== Large ribosomal subunit protein uL30 (rpmD), Staphylococcus aureus ==

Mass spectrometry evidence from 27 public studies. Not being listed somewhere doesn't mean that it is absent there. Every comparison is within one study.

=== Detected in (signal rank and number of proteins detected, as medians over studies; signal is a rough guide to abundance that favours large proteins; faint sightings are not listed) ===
  cultured cells  #73 of 1300 (21 studies, middle half 43 to 260)

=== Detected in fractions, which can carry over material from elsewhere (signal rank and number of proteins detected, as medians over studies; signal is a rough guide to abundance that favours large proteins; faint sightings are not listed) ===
  cultured cells, cytoplasm  #42 of 730 (1 study)
  cultured cells, cell surface  #66 of 540 (2 studies, 30 to 100)
  cultured cells, culture medium  #130 of 550 (4 studies, 77 to 140)

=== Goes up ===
  Staphylococcus aureus NCTC8325 cultures in Mueller-Hinton broth; stationary phase vs exponential phase: 2.6-fold (n=4)
  Staphylococcus aureus Newman cells recovered from titanium discs after 24 h; nanopillar surface NW-850-5 vs smooth titanium control surface: 1.4-fold (n=3)
  Staphylococcus aureus USA300 JE2 strains grown in Mueller-Hinton broth; monensin-resistant mutant 2 vs susceptible parent strain: 1.4-fold (n=2)
  Staphylococcus aureus USA300 JE2 strains grown in Mueller-Hinton broth; monensin-resistant mutant 4 vs susceptible parent strain: 1.4-fold (n=2)
  culture supernatant (secretome) of methicillin-resistant Staphylococcus aureus MRSA-1369 grown in chemically defined medium; SS1045B (0.5 uM, 18 h) vs DMSO vehicle: 1.3-fold (n=3)

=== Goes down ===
  ciprofloxacin-resistant Staphylococcus aureus (strain NCTC 8325 background); A549 cell infection environment vs TSB medium: 1.7-fold (n=3)
  ciprofloxacin-sensitive Staphylococcus aureus (strain NCTC 8325 background); A549 cell infection environment vs TSB medium: 1.5-fold (n=3)
  Staphylococcus aureus USA300 Lac (JE2) cells; 6 µM L15 (5 h) vs DMSO: 1.6-fold (n=4)
  Staphylococcus aureus USA300 JE2 cultures in BHI broth; cefazolin (16 µg/mL) vs untreated: 2.2-fold (n=3)
  Staphylococcus aureus JE2 (MRSA) cultures grown on agar; growth on bovine serum vs growth on BHI: 6.9-fold (n=5)
  Staphylococcus aureus JE2 (MRSA) cultures grown on agar; growth in milk vs growth on BHI: 5.8-fold (n=5)